# pk (Protein kinase), Homo sapiens

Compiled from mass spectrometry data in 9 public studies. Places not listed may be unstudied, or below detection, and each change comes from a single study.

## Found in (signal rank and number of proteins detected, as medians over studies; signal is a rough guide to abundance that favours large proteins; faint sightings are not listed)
• interventricular septum; rank 1000 of 5400 (1 study)
• foreskin fibroblasts; rank 1700 of 4800 (1 study)
• AC16 cells (Homo sapiens with Severe acute respiratory syndrome coronavirus 2); rank 2000 of 4400 (1 study)
• KGN cells; rank 2200 of 4100 (1 study)
• gingival fibroblasts (Homo sapiens with Human alphaherpesvirus 1); rank 3300 of 5200 (1 study)
• U-87 MG cells; rank 4400 of 7400 (1 study)
• embryonic stem cells; rank 4400 of 7200 (1 study)

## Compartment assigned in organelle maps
• cytosol; HEK293 cells

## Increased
• embryoid body differentiation vs undifferentiated stem cells [embryoid bodies differentiated from human HS980 embryonic stem cells vs human HS980 embryonic stem cells]: 1.4x (n=3)

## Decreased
• HSV-1 infection 48 h vs 0 h [human gingival fibroblasts cultured in vitro]: 1.9x (n=3)
• HSV-1 infection 72 h vs 0 h [human gingival fibroblasts cultured in vitro]: 1.6x (n=3)
• β-boswellic acid (50 µM, 48 h) vs untreated [human PC-3 prostate cancer cells]: 2.3x (n=3)